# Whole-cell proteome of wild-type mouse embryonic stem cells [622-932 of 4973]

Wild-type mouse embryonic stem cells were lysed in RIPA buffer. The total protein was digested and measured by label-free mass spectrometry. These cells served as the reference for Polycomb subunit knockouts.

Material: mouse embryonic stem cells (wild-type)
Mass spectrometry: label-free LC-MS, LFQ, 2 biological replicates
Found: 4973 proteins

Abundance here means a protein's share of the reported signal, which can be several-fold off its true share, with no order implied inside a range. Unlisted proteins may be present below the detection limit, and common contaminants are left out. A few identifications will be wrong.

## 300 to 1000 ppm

| gene name | protein |
| --- | --- |
| Actl6a | Actin-like protein 6A |
| Alyref | THO complex subunit 4 |
| Arcn1 | Coatomer subunit delta |
| Ciapin1 | Anamorsin |
| Csnk2a1 | Casein kinase II subunit alpha |
| Ddx27 | Probable ATP-dependent RNA helicase DDX27 |
| Dnaja1 | DnaJ homolog subfamily A member 1 |
| Dnmt3l | DNA (cytosine-5)-methyltransferase 3-like |
| Edc4 | Enhancer of mRNA-decapping protein 4 |
| Eif4g2 | Eukaryotic translation initiation factor 4 gamma 2 |
| Etfb | Electron transfer flavoprotein subunit beta |
| Gemin5 | Gem-associated protein 5 |
| Gspt1 | Eukaryotic peptide chain release factor GTP-binding subunit ERF3A |
| Ifitm3 | Interferon-induced transmembrane protein 3 |
| Lamc1 | Laminin subunit gamma-1 |
| Lmna | Prelamin-A/C |
| Lmnb2 | Lamin-B2 |
| Luc7l | Putative RNA-binding protein Luc7-like 1 |
| Lyar | Cell growth-regulating nucleolar protein |
| Nploc4 | Nuclear protein localization protein 4 homolog |
| Pes1 | Pescadillo homolog |
| Psma4 | Proteasome subunit alpha type-4 |
| Rbmxl2 |  |
| Rhoa | Transforming protein RhoA |
| Rpa1 | Replication protein A 70 kDa DNA-binding subunit |
| Rpl29 | Large ribosomal subunit protein eL29 |
| Smc1a | Structural maintenance of chromosomes protein 1A |
| Sub1 | Activated RNA polymerase II transcriptional coactivator p15 |
| Trim25 | E3 ubiquitin/ISG15 ligase TRIM25 |
| Ubr4 | E3 ubiquitin-protein ligase UBR4 |
| Vapa | Vesicle-associated membrane protein-associated protein A |
| Wdr12 | Ribosome biogenesis protein WDR12 |

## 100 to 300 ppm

| gene name | protein |
| --- | --- |
| Abcf1 | ATP-binding cassette sub-family F member 1 |
| Acaa1a/Acaa1b | 3-ketoacyl-CoA thiolase A, peroxisomal |
| Acadm | Medium-chain specific acyl-CoA dehydrogenase, mitochondrial |
| Acat2 | Acetyl-CoA acetyltransferase, cytosolic |
| Actr2 | Actin-related protein 2 |
| Adk | Adenosine kinase |
| Adsl | Adenylosuccinate lyase |
| Akap8 | A-kinase anchor protein 8 |
| Akr1a1 | Aldo-keto reductase family 1 member A1 |
| Aldh18a1 | Delta-1-pyrroline-5-carboxylate synthase |
| Aldh9a1 | 4-trimethylaminobutyraldehyde dehydrogenase |
| Anp32e | Acidic leucine-rich nuclear phosphoprotein 32 family member E |
| Ap2a1 | AP-2 complex subunit alpha-1 |
| Ap2a2 | AP-2 complex subunit alpha-2 |
| Arf1 | ADP-ribosylation factor 1 |
| Arid1a | AT-rich interactive domain-containing protein 1A |
| Arpc2 | Actin-related protein 2/3 complex subunit 2 |
| Atad3a | ATPase family AAA domain-containing protein 3A |
| Atp1b1 | Sodium/potassium-transporting ATPase subunit beta-1 |
| Atp5f1c | ATP synthase F(1) complex subunit gamma, mitochondrial |
| Atp5pb | ATP synthase peripheral stalk subunit b, mitochondrial |
| Atp5pd | ATP synthase peripheral stalk subunit d, mitochondrial |
| Bax | Apoptosis regulator BAX |
| Bcam | Basal cell adhesion molecule |
| Blmh | Bleomycin hydrolase |
| Bzw2 | eIF5-mimic protein 1 |
| Capza2 | F-actin-capping protein subunit alpha-2 |
| Ccar1 | Cell division cycle and apoptosis regulator protein 1 |
| Ccnb1 | G2/mitotic-specific cyclin-B1 |
| Cdv3 | Protein CDV3 |
| Celf1 | CUGBP Elav-like family member 1 |
| Chordc1 | Cysteine and histidine-rich domain-containing protein 1 |
| Ckap5 | Cytoskeleton-associated protein 5 |
| Copb2 | Coatomer subunit beta' |
| Copg1 | Coatomer subunit gamma-1 |
| Cops3 | COP9 signalosome complex subunit 3 |
| Cops4 | COP9 signalosome complex subunit 4 |
| Coro1c | Coronin-1C |
| Cpsf6 | Cleavage and polyadenylation specificity factor subunit 6 |
| Csnk2b | Casein kinase II subunit beta |
| Csrp2 | Cysteine and glycine-rich protein 2 |
| Cth | Cystathionine gamma-lyase |
| Ctps1 | CTP synthase 1 |
| Ctsd | Cathepsin D |
| Cttn | Src substrate cortactin |
| Cul2 | Cullin-2 |
| Cyb5r3 | NADH-cytochrome b5 reductase 3 |
| Ddx39b | Spliceosome RNA helicase Ddx39b |
| Ddx42 | ATP-dependent RNA helicase DDX42 |
| Ddx6 | Probable ATP-dependent RNA helicase DDX6 |
| Dis3 | Exosome complex exonuclease RRP44 |
| Dlat | Dihydrolipoyllysine-residue acetyltransferase component of pyruvate dehydrogenase complex, mitochondrial |
| Dld | Dihydrolipoyl dehydrogenase, mitochondrial |
| Dnajc13 | DnaJ heat shock protein family (Hsp40) member C13 |
| Dnajc2 | DnaJ homolog subfamily C member 2 |
| Dnajc8 | DnaJ homolog subfamily C member 8 |
| Dnpep | Aspartyl aminopeptidase |
| Dpp3 | Dipeptidyl peptidase 3 |
| Drg1 | Developmentally-regulated GTP-binding protein 1 |
| Ebna1bp2 | Probable rRNA-processing protein EBP2 |
| Eed | Polycomb protein EED |
| Ehd1 | EH domain-containing protein 1 |
| Eif1/Eif1b | Eukaryotic translation initiation factor 1 |
| Eif1ax | Eukaryotic translation initiation factor 1A, X-chromosomal |
| Eif3k | Eukaryotic translation initiation factor 3 subunit K |
| Eif4e | Eukaryotic translation initiation factor 4E |
| Eif4h | Eukaryotic translation initiation factor 4H |
| Eif5 | Eukaryotic translation initiation factor 5 |
| Eif6 | Eukaryotic translation initiation factor 6 |
| Eloc | Elongin-C |
| Elp1 | Elongator complex protein 1 |
| Ewsr1 | RNA-binding protein EWS |
| Fabp3 | Fatty acid-binding protein, heart |
| Fam98b | Protein FAM98B |
| Fblim1 | Filamin-binding LIM protein 1 |
| Fkbp1a | Peptidyl-prolyl cis-trans isomerase FKBP1A |
| Fkbp5 | Peptidyl-prolyl cis-trans isomerase FKBP5 |
| Ftsj3 | pre-rRNA 2'-O-ribose RNA methyltransferase FTSJ3 |
| G6pdx | Glucose-6-phosphate 1-dehydrogenase X |
| Gatad2a | Transcriptional repressor p66 alpha |
| Get3 | ATPase GET3 |
| Glg1 | Golgi apparatus protein 1 |
| Glod4 | Glyoxalase domain-containing protein 4 |
| Gnai2 | Guanine nucleotide-binding protein G(i) subunit alpha-2 |
| Gpd2 | Glycerol-3-phosphate dehydrogenase, mitochondrial |
| Grpel1 | GrpE protein homolog 1, mitochondrial |
| Grwd1 | Glutamate-rich WD repeat-containing protein 1 |
| Gsr | Glutathione reductase, mitochondrial |
| Gtf2i | General transcription factor II-I |
| Gtse1 | G2 and S phase-expressed protein 1 |
| Hadhb | Trifunctional enzyme subunit beta, mitochondrial |
| Hars1 | Histidine--tRNA ligase, cytoplasmic |
| Hint1 | Adenosine 5'-monophosphoramidase HINT1 |
| Hmga1 | High mobility group protein HMG-I/HMG-Y |
| Hmmr | Hyaluronan mediated motility receptor |
| Hmox1 | Heme oxygenase 1 |
| Hsd17b10 | 3-hydroxyacyl-CoA dehydrogenase type-2 |
| Hspa14 | Heat shock 70 kDa protein 14 |
| Hspbap1 | HSPB1-associated protein 1 |
| Hspg2 | Basement membrane-specific heparan sulfate proteoglycan core protein |
| Idh2 | Isocitrate dehydrogenase [NADP], mitochondrial |
| Itgb1 | Integrin beta-1 |
| Jpt2 | Jupiter microtubule associated homolog 2 |
| Kif11 | Kinesin-like protein KIF11 |
| Kifc1 | Kinesin-like protein KIFC1 |
| Ktn1 | Kinectin |
| Larp1 | La-related protein 1 |
| Las1l | Ribosomal biogenesis protein LAS1L |
| Lbr | Delta(14)-sterol reductase LBR |
| Lire1 | LINE-1 retrotransposable element ORF1 protein |
| Lonp1 | Lon protease homolog, mitochondrial |
| Lrrc47 | Leucine-rich repeat-containing protein 47 |
| Lta4h | Leukotriene A-4 hydrolase |
| Luc7l3 | Luc7-like protein 3 |
| Mad2l1 | Mitotic spindle assembly checkpoint protein MAD2A |
| Magoh/Magohb | Protein mago nashi homolog |
| Mat2b | Methionine adenosyltransferase 2 subunit beta |
| Mocs3 | Adenylyltransferase and sulfurtransferase MOCS3 |
| Mta2 | Metastasis-associated protein MTA2 |
| Mtco2 | Cytochrome c oxidase subunit 2 |
| Mtdh | Protein LYRIC |
| Mtrex | Exosome RNA helicase MTR4 |
| Myl12a | Myosin, light chain 12A, regulatory, non-sarcomeric |
| Myl6 | Myosin light polypeptide 6 |
| Naa10 | N-alpha-acetyltransferase 10 |
| Naa50 | N-alpha-acetyltransferase 50 |
| Nampt | Nicotinamide phosphoribosyltransferase |
| Napa | Alpha-soluble NSF attachment protein |
| Ncapg | Non-SMC condensin I complex, subunit G |
| Ncbp1 | Nuclear cap-binding protein subunit 1 |
| Ndufa4 | Cytochrome c oxidase subunit NDUFA4 |
| Ndufs1 | NADH-ubiquinone oxidoreductase 75 kDa subunit, mitochondrial |
| Nifk | MKI67 FHA domain-interacting nucleolar phosphoprotein |
| Nit2 | Omega-amidase NIT2 |
| Nmt1 | Glycylpeptide N-tetradecanoyltransferase 1 |
| Nob1 | RNA-binding protein NOB1 |
| Nop14 | Nucleolar protein 14 |
| Nop16 | Nucleolar protein 16 |
| Nsf | Vesicle-fusing ATPase |
| Nudt21 | Cleavage and polyadenylation specificity factor subunit 5 |
| Nup133 | Nuclear pore complex protein Nup133 |
| Nup155 | Nuclear pore complex protein Nup155 |
| Nup214 | Nuclear pore complex protein Nup214 |
| Nup50 | Nuclear pore complex protein Nup50 |
| Nup85 | Nuclear pore complex protein Nup85 |
| Nvl | Nuclear valosin-containing protein-like |
| Ogdh | 2-oxoglutarate dehydrogenase complex component E1 |
| Ogt | UDP-N-acetylglucosamine--peptide N-acetylglucosaminyltransferase 110 kDa subunit |
| Ola1 | Obg-like ATPase 1 |
| Otub1 | Ubiquitin thioesterase OTUB1 |
| Pabpn1 | Polyadenylate-binding protein 2 |
| Pak1ip1 | p21-activated protein kinase-interacting protein 1 |
| Pdcd6ip | Programmed cell death 6-interacting protein |
| Pds5a | Sister chromatid cohesion protein PDS5 homolog A |
| Pelp1 | Proline-, glutamic acid- and leucine-rich protein 1 |
| Pfdn2 | Prefoldin subunit 2 |
| Pfkp | ATP-dependent 6-phosphofructokinase, platelet type |
| Pitrm1 | Presequence protease, mitochondrial |
| Plin3 | Perilipin-3 |
| Plrg1 | Pleiotropic regulator 1 |
| Pml | Protein PML |
| Ppat | Amidophosphoribosyltransferase |
| Ppil1 | Peptidyl-prolyl cis-trans isomerase-like 1 |
| Ppp1r12a | Protein phosphatase 1 regulatory subunit 12A |
| Ppp1r7 | Protein phosphatase 1 regulatory subunit 7 |
| Ppp2ca | Serine/threonine-protein phosphatase 2A catalytic subunit alpha isoform |
| Ppp2r1b | Serine/threonine-protein phosphatase 2A 65 kDa regulatory subunit A beta isoform |
| Ppp2r2a | Serine/threonine-protein phosphatase 2A 55 kDa regulatory subunit B alpha isoform |
| Ppwd1 | Peptidylprolyl isomerase domain and WD repeat-containing protein 1 |
| Prep | Prolyl endopeptidase |
| Prkcsh | Glucosidase 2 subunit beta |
| Prpf3 | U4/U6 small nuclear ribonucleoprotein Prp3 |
| Prpf40a | Pre-mRNA-processing factor 40 homolog A |
| Prpf6 | Pre-mRNA-processing factor 6 |
| Psma3 | Proteasome subunit alpha type-3 |
| Psmb3 | Proteasome subunit beta type-3 |
| Psmb4 | Proteasome subunit beta type-4 |
| Psmb6 | Proteasome subunit beta type-6 |
| Psmb7 | Proteasome subunit beta type-7 |
| Psmd14 | 26S proteasome non-ATPase regulatory subunit 14 |
| Psmd4 | 26S proteasome non-ATPase regulatory subunit 4 |
| Psmd5 | 26S proteasome non-ATPase regulatory subunit 5 |
| Psmd7 | 26S proteasome non-ATPase regulatory subunit 7 |
| Psme3 | Proteasome activator complex subunit 3 |
| Pspc1 | Paraspeckle component 1 |
| Pum3 | Pumilio homolog 3 |
| Pycr2 | Pyrroline-5-carboxylate reductase 2 |
| Qdpr | Dihydropteridine reductase |
| Rab6a | Ras-related protein Rab-6A |
| Rabep1 | Rab GTPase-binding effector protein 1 |
| Rac1/Rac3 | Ras-related C3 botulinum toxin substrate 1 |
| Rae1 | mRNA export factor |
| Ralbp1 | RalA-binding protein 1 |
| Rbm17 | Splicing factor 45 |
| Rbm25 | RNA-binding protein 25 |
| Rbm3 | RNA-binding protein 3 |
| Rbm8a | RNA-binding protein 8A |
| Rbpj | Recombining binding protein suppressor of hairless |
| Rcc1 | Regulator of chromosome condensation |
| Rdx | Radixin |
| Rnh1 | Ribonuclease inhibitor |
| Rnpep | Aminopeptidase B |
| Rpn2 | Dolichyl-diphosphooligosaccharide--protein glycosyltransferase subunit 2 |
| Rps21 | Small ribosomal subunit protein eS21 |
| Rps27l | Small ribosomal subunit protein eS27-like |
| Rps29 | Small ribosomal subunit protein uS14 |
| Rrbp1 | Ribosome-binding protein 1 |
| Rrp1b | Ribosomal RNA processing protein 1 homolog B |
| Rrp9 | U3 small nucleolar RNA-interacting protein 2 |
| Rrs1 | Ribosome biogenesis regulatory protein homolog |
| Sall4 | Sal-like protein 4 |
| Sart1 | U4/U6.U5 tri-snRNP-associated protein 1 |
| Sart3 | Spliceosome associated factor 3, U4/U6 recycling protein |
| Sdhb | Succinate dehydrogenase [ubiquinone] iron-sulfur subunit, mitochondrial |
| Sec13 | Protein SEC13 homolog |
| Septin2 | Septin-2 |
| Sfr1 | Swi5-dependent recombination DNA repair protein 1 homolog |
| Sgta | Small glutamine-rich tetratricopeptide repeat-containing protein alpha |
| Sin3a | Paired amphipathic helix protein Sin3a |
| Slc25a13 | Electrogenic aspartate/glutamate antiporter SLC25A13, mitochondrial |
| Smarca4 | SWI/SNF-related matrix-associated actin-dependent regulator of chromatin subfamily A member 4 |
| Smarcad1 | SWI/SNF-related matrix-associated actin-dependent regulator of chromatin subfamily A containing DEAD/H box 1 |
| Smarcd1 | SWI/SNF-related matrix-associated actin-dependent regulator of chromatin subfamily D member 1 |
| Smc5 | Structural maintenance of chromosomes protein 5 |
| Smu1 | WD40 repeat-containing protein SMU1 |
| Snrnp70 | U1 small nuclear ribonucleoprotein 70 kDa |
| Snrpa | U1 small nuclear ribonucleoprotein A |
| Snw1 | SNW domain-containing protein 1 |
| Snx2 | Sorting nexin-2 |
| Snx5 | Sorting nexin-5 |
| Son | Protein SON |
| Srp72 | Signal recognition particle subunit SRP72 |
| Srsf5 | Serine/arginine-rich splicing factor 5 |
| Stoml2 | Stomatin-like protein 2, mitochondrial |
| Suclg1 | Succinate--CoA ligase [ADP/GDP-forming] subunit alpha, mitochondrial |
| Supt6h | Transcription elongation factor SPT6 |
| Tagln | Transgelin |
| Tbcb | Tubulin-folding cofactor B |
| Tbl3 | Transducin beta-like protein 3 |
| Tjp1 | Tight junction protein 1 |
| Tomm22 | Mitochondrial import receptor subunit TOM22 homolog |
| Tomm34 | Mitochondrial import receptor subunit TOM34 |
| Tomm70 | Mitochondrial import receptor subunit TOM70 |
| Tpd52l2 | Tumor protein D54 |
| Tpm4 | Tropomyosin alpha-4 chain |
| Tpx2 | Targeting protein for Xklp2 |
| Txn | Thioredoxin |
| Txnrd1 | Thioredoxin reductase 1, cytoplasmic |
| U2surp | U2 snRNP-associated SURP motif-containing protein |
| Ubap2 | Ubiquitin-associated protein 2 |
| Ube2k | Ubiquitin-conjugating enzyme E2 K |
| Ube4b | Ubiquitin conjugation factor E4 B |
| Ubqln1 | Ubiquilin-1 |
| Ubtf | Nucleolar transcription factor 1 |
| Uchl1 | Ubiquitin carboxyl-terminal hydrolase isozyme L1 |
| Uchl3/Uchl4 | Ubiquitin carboxyl-terminal hydrolase isozyme L3 |
| Uchl5 | Ubiquitin carboxyl-terminal hydrolase isozyme L5 |
| Uggt1 | UDP-glucose:glycoprotein glucosyltransferase 1 |
| Uhrf1 | E3 ubiquitin-protein ligase UHRF1 |
| Uso1 | General vesicular transport factor p115 |
| Usp10 | Ubiquitin carboxyl-terminal hydrolase 10 |
| Usp48 | Ubiquitin carboxyl-terminal hydrolase 48 |
| Utp14a | U3 small nucleolar RNA-associated protein 14 homolog A |
| Vasp | Vasodilator-stimulated phosphoprotein |
| Vbp1 | Prefoldin subunit 3 |
| Vdac3 | Non-selective voltage-gated ion channel VDAC3 |
| Wars1 | Tryptophan--tRNA ligase, cytoplasmic |
| Wdr1 | WD repeat-containing protein 1 |
| Wdr36 | WD repeat domain 36 |
| Wdr43 | WD repeat-containing protein 43 |
| Wdr5 | WD repeat-containing protein 5 |
| Wdr75 | WD repeat-containing protein 75 |
| Wdr77 | Methylosome protein WDR77 |
| Xpnpep1 | Xaa-Pro aminopeptidase 1 |
| Xpo5 | Exportin-5 |
| Xpo7 | Exportin-7 |
| Xrcc5 | X-ray repair cross-complementing protein 5 |
| Ythdf2 | YTH domain-containing family protein 2 |
| Znf207 | BUB3-interacting and GLEBS motif-containing protein ZNF207 |